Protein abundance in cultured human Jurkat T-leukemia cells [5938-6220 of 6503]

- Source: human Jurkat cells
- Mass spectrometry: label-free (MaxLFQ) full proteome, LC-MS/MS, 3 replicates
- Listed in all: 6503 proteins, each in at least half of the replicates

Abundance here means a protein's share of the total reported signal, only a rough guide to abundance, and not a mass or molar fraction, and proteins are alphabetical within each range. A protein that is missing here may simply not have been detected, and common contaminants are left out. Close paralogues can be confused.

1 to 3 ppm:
ABI2 (Abl interactor 2) [Q9NYB9]; ABITRAM (Protein Abitram) [Q9NX38]; ABL2 (Tyrosine-protein kinase ABL2) [P42684]; ADCY7 (Adenylate cyclase type 7) [P51828]; AGGF1 (Angiogenic factor with G patch and FHA domains 1) [Q8N302]; AHDC1 (Transcription factor Gibbin) [Q5TGY3]; AIRIM (AFG2-interacting ribosome maturation factor) [Q9NX04]; ALKBH7 (Alpha-ketoglutarate-dependent dioxygenase alkB homolog 7, mitochondrial) [Q9BT30]; ANAPC13 (Anaphase-promoting complex subunit 13) [Q9BS18]; ANKRD16 (Ankyrin repeat domain-containing protein 16) [Q6P6B7]; AP1AR (AP-1 complex-associated regulatory protein) [Q63HQ0]; AP3M2 (AP-3 complex subunit mu-2) [P53677]; APLF (Aprataxin and PNK-like factor) [Q8IW19]; ARL14EP (ARL14 effector protein) [Q8N8R7]; ASB6 (Ankyrin repeat and SOCS box protein 6) [Q9NWX5]; ASPH (Aspartyl/asparaginyl beta-hydroxylase) [Q12797]; ATG9A (Autophagy-related protein 9A) [Q7Z3C6]; ATRN (Attractin) [O75882]; AUH (Methylglutaconyl-CoA hydratase, mitochondrial) [Q13825].
BAHCC1 (BAH and coiled-coil domain-containing protein 1) [Q9P281]; BBS7 (BBSome complex member BBS7) [Q8IWZ6]; BCOR (BCL-6 corepressor) [Q6W2J9]; BEND5 (BEN domain-containing protein 5) [Q7L4P6]; BLK (Tyrosine-protein kinase Blk) [P51451]; C14orf119 (Uncharacterized protein C14orf119) [Q9NWQ9]; CBS (Cystathionine beta-synthase) [P35520]; CCDC28B (Coiled-coil domain-containing protein 28B) [Q9BUN5]; CCDC61 (Centrosomal protein CCDC61) [Q9Y6R9]; CCNDBP1 (Cyclin-D1-binding protein 1) [O95273]; CD99L2 (CD99 antigen-like protein 2) [Q8TCZ2]; CDC42SE2 (CDC42 small effector protein 2) [Q9NRR3]; CDCA5 (Sororin) [Q96FF9]; CDH2 (Cadherin-2) [P19022]; CDK17 (Cyclin-dependent kinase 17) [Q00537]; CEP57L1 (Centrosomal protein CEP57L1) [Q8IYX8]; CEP95 (Centrosomal protein of 95 kDa) [Q96GE4]; CFAP410 (Cilia- and flagella-associated protein 410) [O43822]; CHST14 (Carbohydrate sulfotransferase 14) [Q8NCH0].
CLK2 (Dual specificity protein kinase CLK2) [P49760]; CLK4 (Dual specificity protein kinase CLK4) [Q9HAZ1]; COPS9 (COP9 signalosome complex subunit 9) [Q8WXC6]; CPTP (Ceramide-1-phosphate transfer protein) [Q5TA50]; CTNNBIP1 (Beta-catenin-interacting protein 1) [Q9NSA3]; CWC25 (Pre-mRNA-splicing factor CWC25 homolog) [Q9NXE8]; DDHD2 (Triacylglycerol hydrolase DDHD2) [O94830]; DENND4A (C-myc promoter-binding protein) [Q7Z401]; DENND6A (Protein DENND6A) [Q8IWF6]; DEPDC1B (DEP domain-containing protein 1B) [Q8WUY9]; DESI2 (Deubiquitinase DESI2) [Q9BSY9]; DGCR6L/DGCR6 (Protein DGCR6L) [Q9BY27]; DHRS13 (Dehydrogenase/reductase SDR family member 13) [Q6UX07]; DIP2A (Disco-interacting protein 2 homolog A) [Q14689]; DIPK2A (Divergent protein kinase domain 2A) [Q8NDZ4]; DOCK9 (Dedicator of cytokinesis protein 9) [Q9BZ29]; DOT1L (Histone-lysine N-methyltransferase, H3 lysine-79 specific) [Q8TEK3]; DPF3 (Zinc finger protein DPF3) [Q92784]; DUSP11 (RNA/RNP complex-1-interacting phosphatase) [O75319].
DYNC2I2 (Cytoplasmic dynein 2 intermediate chain 2) [Q96EX3]; EDRF1 (Erythroid differentiation-related factor 1) [Q3B7T1]; EFR3A (Protein EFR3 homolog A) [Q14156]; EIF4E3 (Eukaryotic translation initiation factor 4E type 3) [Q8N5X7]; EPHB6 (Ephrin type-B receptor 6) [O15197]; ERMP1 (Endoplasmic reticulum metallopeptidase 1) [Q7Z2K6]; ESCO1 (N-acetyltransferase ESCO1) [Q5FWF5]; ESS2 (Splicing factor ESS-2 homolog) [Q96DF8]; EXO1 (Exonuclease 1) [Q9UQ84]; FAHD2B (Oxaloacetate tautomerase FAHD2B, mitochondrial) [Q6P2I3]; FASTKD3 (FAST kinase domain-containing protein 3, mitochondrial) [Q14CZ7]; FCSK (L-fucose kinase) [Q8N0W3]; FGFR1 (Fibroblast growth factor receptor 1) [P11362]; FHIP2B (FHF complex subunit HOOK-interacting protein 2B) [Q86V87]; FOXO3 (Forkhead box protein O3) [O43524]; FUT8 (Alpha-(1,6)-fucosyltransferase) [Q9BYC5]; FZR1 (Fizzy-related protein homolog) [Q9UM11]; GATAD1 (GATA zinc finger domain-containing protein 1) [Q8WUU5]; GGACT (Gamma-glutamylaminecyclotransferase) [Q9BVM4].
GOLM1 (Golgi membrane protein 1) [Q8NBJ4]; GON4L/YY1AP1 (GON-4-like protein) [Q3T8J9]; GPANK1 (G patch domain and ankyrin repeat-containing protein 1) [O95872]; GPAT3 (Glycerol-3-phosphate acyltransferase 3) [Q53EU6]; GPR107 (Protein GPR107) [Q5VW38]; GPR108 (Protein GPR108) [Q9NPR9]; GRAMD1A (Protein Aster-A) [Q96CP6]; GTPBP2 (GTP-binding protein 2) [Q9BX10]; HERPUD2 (Homocysteine-responsive endoplasmic reticulum-resident ubiquitin-like domain member 2 protein) [Q9BSE4]; HHIP (Hedgehog-interacting protein) [Q96QV1]; HYCC2 (Hyccin 2) [Q8IXS8]; IFRD2 (Interferon-related developmental regulator 2) [Q12894]; IL1RAP (Interleukin-1 receptor accessory protein) [Q9NPH3]; IP6K1 (Inositol hexakisphosphate kinase 1) [Q92551]; ITGA5 (Integrin alpha-5) [P08648]; ITM2C (Integral membrane protein 2C) [Q9NQX7]; ITPK1 (Inositol-tetrakisphosphate 1-kinase) [Q13572]; JAK2 (Tyrosine-protein kinase JAK2) [O60674]; JMJD4 (2-oxoglutarate and iron-dependent oxygenase JMJD4) [Q9H9V9].
JMY (Junction-mediating and -regulatory protein) [Q8N9B5]; KATNAL1 (Katanin p60 ATPase-containing subunit A-like 1) [Q9BW62]; KCTD10 (BTB/POZ domain-containing adapter for CUL3-mediated RhoA degradation protein 3) [Q9H3F6]; KLHL22 (Kelch-like protein 22) [Q53GT1]; KMT5A (N-lysine methyltransferase KMT5A) [Q9NQR1]; KRIT1 (Krev interaction trapped protein 1) [O00522]; KXD1 (KxDL motif-containing protein 1) [Q9BQD3]; LDLRAP1 (Low density lipoprotein receptor adapter protein 1) [Q5SW96]; LRCH4 (Leucine-rich repeat and calponin homology domain-containing protein 4) [O75427]; LRRC14 (Leucine-rich repeat-containing protein 14) [Q15048]; LYSMD1 (LysM and putative peptidoglycan-binding domain-containing protein 1) [Q96S90]; MAN2A2 (Alpha-mannosidase 2x) [P49641]; MAPDA (N6-Methyl-AMP deaminase) [Q6DHV7]; MAPT (Microtubule-associated protein tau) [P10636]; MCM10 (Protein MCM10 homolog) [Q7L590]; MDM1 (Nuclear protein MDM1) [Q8TC05]; MGAT1 (Alpha-1,3-mannosyl-glycoprotein 2-beta-N-acetylglucosaminyltransferase) [P26572]; MICU2 (Calcium uptake protein 2, mitochondrial) [Q8IYU8]; MNT (Max-binding protein MNT) [Q99583].
MRTFA (Myocardin-related transcription factor A) [Q969V6]; MTHFSD (Methenyltetrahydrofolate synthase domain-containing protein) [Q2M296]; MTMR2 (Phosphatidylinositol-3,5-bisphosphate 3-phosphatase MTMR2) [Q13614]; MTRR (Methionine synthase reductase) [Q9UBK8]; MYC (Myc proto-oncogene protein) [P01106]; MYL4 (Myosin light chain 4) [P12829]; MYO1C (Unconventional myosin-Ic) [O00159]; MYO1D (Unconventional myosin-Id) [O94832]; N4BP2L2 (NEDD4-binding protein 2-like 2) [Q92802]; NADK (NAD kinase) [O95544]; NADSYN1 (Glutamine-dependent NAD(+) synthetase) [Q6IA69]; NAPB (Beta-soluble NSF attachment protein) [Q9H115]; NEK2 (Serine/threonine-protein kinase Nek2) [P51955]; NFKBIA (NF-kappa-B inhibitor alpha) [P25963]; NHEJ1 (Non-homologous end-joining factor 1) [Q9H9Q4]; NMNAT1 (Nicotinamide/nicotinic acid mononucleotide adenylyltransferase 1) [Q9HAN9]; NR2F2/NR2F1 (COUP transcription factor 2) [P24468]; ORC1 (Origin recognition complex subunit 1) [Q13415]; OTUD3 (OTU domain-containing protein 3) [Q5T2D3].
PACC1 (Proton-activated chloride channel) [Q9H813]; PARD6B (Partitioning defective 6 homolog beta) [Q9BYG5]; PDE7A (High affinity 3',5'-cyclic-AMP phosphodiesterase 7A) [Q13946]; PEX2 (Peroxisome biogenesis factor 2) [P28328]; PHAF1 (Phagosome assembly factor 1) [Q9BSU1]; PIK3C2B (Phosphatidylinositol 4-phosphate 3-kinase C2 domain-containing subunit beta) [O00750]; PIK3R2 (Phosphatidylinositol 3-kinase regulatory subunit beta) [O00459]; PIMREG (Protein PIMREG) [Q9BSJ6]; PITPNC1 (Cytoplasmic phosphatidylinositol transfer protein 1) [Q9UKF7]; PLCB2 (1-phosphatidylinositol 4,5-bisphosphate phosphodiesterase beta-2) [Q00722]; PLEKHA5 (Pleckstrin homology domain-containing family A member 5) [Q9HAU0]; PLEKHA8/PLEKHA8P1 (Pleckstrin homology domain-containing family A member 8) [Q96JA3]; PLEKHO2 (Pleckstrin homology domain-containing family O member 2) [Q8TD55]; PNMA2 (Paraneoplastic antigen Ma2) [Q9UL42]; PNMA8A (Paraneoplastic antigen-like protein 8A) [Q86V59]; POFUT2 (GDP-fucose protein O-fucosyltransferase 2) [Q9Y2G5]; POMGNT2 (Protein O-linked-mannose beta-1,4-N-acetylglucosaminyltransferase 2) [Q8NAT1]; POMK (Protein O-mannose kinase) [Q9H5K3]; POTEI (POTE ankyrin domain family member I) [P0CG38].
PPIP5K1 (Inositol hexakisphosphate and diphosphoinositol-pentakisphosphate kinase 1) [Q6PFW1]; PRNP (Major prion protein) [P04156]; PTRH1 (Peptidyl-tRNA hydrolase) [Q86Y79]; PUS10 (tRNA pseudouridine synthase Pus10) [Q3MIT2]; RAB37 (Ras-related protein Rab-37) [Q96AX2]; RAC3 (Ras-related C3 botulinum toxin substrate 3) [P60763]; RAD54L (DNA repair and recombination protein RAD54-like) [Q92698]; RADX (RPA-related protein RADX) [Q6NSI4]; RALGPS2 (Ras-specific guanine nucleotide-releasing factor RalGPS2) [Q86X27]; RCBTB1 (RCC1 and BTB domain-containing protein 1) [Q8NDN9]; RFLNB (Refilin-B) [Q8N5W9]; RHBDD3 (Rhomboid domain-containing protein 3) [Q9Y3P4]; RIN3 (Ras and Rab interactor 3) [Q8TB24]; RNF11 (RING finger protein 11) [Q9Y3C5]; RNF130 (E3 ubiquitin-protein ligase RNF130) [Q86XS8]; RNF149 (E3 ubiquitin-protein ligase RNF149) [Q8NC42]; RPGR (X-linked retinitis pigmentosa GTPase regulator) [Q92834]; RRAGD (Ras-related GTP-binding protein D) [Q9NQL2]; RWDD4 (RWD domain-containing protein 4) [Q6NW29].
SARAF (Store-operated calcium entry-associated regulatory factor) [Q96BY9]; SCAP (Sterol regulatory element-binding protein cleavage-activating protein) [Q12770]; SCARB1 (Scavenger receptor class B member 1) [Q8WTV0]; SEC14L2 (SEC14-like protein 2) [O76054]; SEPTIN5 (Septin-5) [Q99719]; SFXN2 (Sideroflexin-2) [Q96NB2]; SHARPIN (Sharpin) [Q9H0F6]; SIK3 (Serine/threonine-protein kinase SIK3) [Q9Y2K2]; SLC25A29 (Mitochondrial basic amino acids transporter) [Q8N8R3]; SLC2A3/SLC2A14 (Solute carrier family 2, facilitated glucose transporter member 3) [P11169]; SLC35A1 (CMP-sialic acid transporter) [P78382]; SLC39A6 (Zinc transporter ZIP6) [Q13433]; SLC66A2 (Solute carrier family 66 member 2) [Q8N2U9]; SLC9A6 (Sodium/hydrogen exchanger 6) [Q92581]; SMPD2 (Sphingomyelin phosphodiesterase 2) [O60906]; SMTN (Smoothelin) [P53814]; SMURF2 (E3 ubiquitin-protein ligase SMURF2) [Q9HAU4]; SNX13 (Sorting nexin-13) [Q9Y5W8]; SNX18 (Sorting nexin-18) [Q96RF0].
SP2 (Transcription factor Sp2) [Q02086]; SPAST (Spastin) [Q9UBP0]; SPINT1 (Kunitz-type protease inhibitor 1) [O43278]; SRR (Serine racemase) [Q9GZT4]; SUMF1 (Formylglycine-generating enzyme) [Q8NBK3]; SUPT20H (Transcription factor SPT20 homolog) [Q8NEM7]; SURF1 (Surfeit locus protein 1) [Q15526]; SUV39H2 (Histone-lysine N-methyltransferase SUV39H2) [Q9H5I1]; TAB2 (TGF-beta-activated kinase 1 and MAP3K7-binding protein 2) [Q9NYJ8]; TBC1D20 (TBC1 domain family member 20) [Q96BZ9]; TBL1X (F-box-like/WD repeat-containing protein TBL1X) [O60907]; TMC6 (Transmembrane channel-like protein 6) [Q7Z403]; TMEM161B (Transmembrane protein 161B) [Q8NDZ6]; TMEM223 (Transmembrane protein 223) [A0PJW6]; TMEM237 (Transmembrane protein 237) [Q96Q45]; TMEM243 (Transmembrane protein 243) [Q9BU79]; TMEM50A (Transmembrane protein 50A) [O95807]; TMPPE (Transmembrane protein with metallophosphoesterase domain) [Q6ZT21]; TOM1L2 (TOM1-like protein 2) [Q6ZVM7].
TRAF3IP1 (TRAF3-interacting protein 1) [Q8TDR0]; TRAF4 (TNF receptor-associated factor 4) [Q9BUZ4]; TRIM11 (E3 ubiquitin-protein ligase TRIM11) [Q96F44]; TRIM14 (Tripartite motif-containing protein 14) [Q14142]; TRMT2B (tRNA (uracil-5-)-methyltransferase homolog B) [Q96GJ1]; TRPC4AP (Short transient receptor potential channel 4-associated protein) [Q8TEL6]; TSR3 (18S rRNA aminocarboxypropyltransferase) [Q9UJK0]; TUBD1 (Tubulin delta chain) [Q9UJT1]; TVP23C/TVP23B (Golgi apparatus membrane protein TVP23 homolog C) [Q96ET8]; UBE2J2 (Ubiquitin-conjugating enzyme E2 J2) [Q8N2K1]; UBP1 (Upstream-binding protein 1) [Q9NZI7]; ULK1 (Serine/threonine-protein kinase ULK1) [O75385]; UNC119 (Protein unc-119 homolog A) [Q13432]; UQCC4 (Ubiquinol-cytochrome c reductase complex assembly factor 4) [Q4G0I0]; USP30 (Ubiquitin carboxyl-terminal hydrolase 30) [Q70CQ3]; VGLL4 (Transcription cofactor vestigial-like protein 4) [Q14135]; WDR45 (WD repeat domain phosphoinositide-interacting protein 4) [Q9Y484]; WRAP53 (Telomerase Cajal body protein 1) [Q9BUR4]; XPR1 (Solute carrier family 53 member 1) [Q9UBH6].
XRCC3 (DNA repair protein XRCC3) [O43542]; ZBTB10 (Zinc finger and BTB domain-containing protein 10) [Q96DT7]; ZCCHC10 (Zinc finger CCHC domain-containing protein 10) [Q8TBK6]; ZFP62 (Zinc finger protein 62 homolog) [Q8NB50]; ZFYVE21 (Zinc finger FYVE domain-containing protein 21) [Q9BQ24]; ZMIZ2 (Zinc finger MIZ domain-containing protein 2) [Q8NF64]; ZNF101 (Zinc finger protein 101) [Q8IZC7]; ZNF121 (Zinc finger protein 121) [P58317]; ZNF160 (Zinc finger protein 160) [Q9HCG1]; ZNF277 (Zinc finger protein 277) [Q9NRM2]; ZNF280D (Zinc finger protein 280D) [Q6N043]; ZNF407 (Zinc finger protein 407) [Q9C0G0]; ZNF410 (Zinc finger protein 410) [Q86VK4]; ZNF593 (Zinc finger protein 593) [O00488]; ZNF639 (Zinc finger protein 639) [Q9UID6]; ZNF646 (Zinc finger protein 646) [O15015]; ZNF709/ZNF564 (Zinc finger protein 709) [Q8N972]; ZSCAN26 (Zinc finger and SCAN domain-containing protein 26) [Q16670]; ZUP1 (Zinc finger-containing ubiquitin peptidase 1) [Q96AP4].

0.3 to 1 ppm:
AP5M1 (AP-5 complex subunit mu-1) [Q9H0R1]; ASB3 (Ankyrin repeat and SOCS box protein 3) [Q9Y575]; BRCA1 (Breast cancer type 1 susceptibility protein) [P38398]; CEP78 (Centrosomal protein of 78 kDa) [Q5JTW2]; CIC (Protein capicua homolog) [Q96RK0]; DENND1B (DENN domain-containing protein 1B) [Q6P3S1]; DNAAF2 (Protein kintoun) [Q9NVR5]; EPC2 (Enhancer of polycomb homolog 2) [Q52LR7]; ERVH48-1 (Suppressyn) [M5A8F1]; ETFRF1 (Electron transfer flavoprotein regulatory factor 1) [Q6IPR1].
FAM83D (Protein FAM83D) [Q9H4H8]; FHIT (Bis(5'-adenosyl)-triphosphatase) [P49789]; FIG4 (Polyphosphoinositide phosphatase) [Q92562]; GPC1 (Glypican-1) [P35052]; HDAC7 (Histone deacetylase 7) [Q8WUI4]; KDM5A (Lysine-specific demethylase 5A) [P29375]; KIF16B (Kinesin-like protein KIF16B) [Q96L93]; KIF18B (Kinesin-like protein KIF18B) [Q86Y91]; KIFAP3 (Kinesin-associated protein 3) [Q92845]; NAT9 (Alpha/beta-tubulin-N-acetyltransferase 9) [Q9BTE0].
NFIL3 (Nuclear factor interleukin-3-regulated protein) [Q16649]; NUCB1 (Nucleobindin-1) [Q02818]; OSGEPL1 (tRNA N6-adenosine threonylcarbamoyltransferase, mitochondrial) [Q9H4B0]; PKNOX1 (Homeobox protein PKNOX1) [P55347]; PMM1 (Phosphomannomutase 1) [Q92871]; RAB3IP (Rab-3A-interacting protein) [Q96QF0]; RASSF7 (Ras association domain-containing protein 7) [Q02833]; RBL1 (Retinoblastoma-like protein 1) [P28749]; RC3H2 (Roquin-2) [Q9HBD1]; RLF (Zinc finger protein Rlf) [Q13129].
SAMSN1 (SAM domain-containing protein SAMSN-1) [Q9NSI8]; TLL2 (Tolloid-like protein 2) [Q9Y6L7]; TMEM131 (Transmembrane protein 131) [Q92545]; TMEM181 (Transmembrane protein 181) [Q9P2C4]; ZMIZ1 (Zinc finger MIZ domain-containing protein 1) [Q9ULJ6]; ZNF362 (Zinc finger protein 362) [Q5T0B9].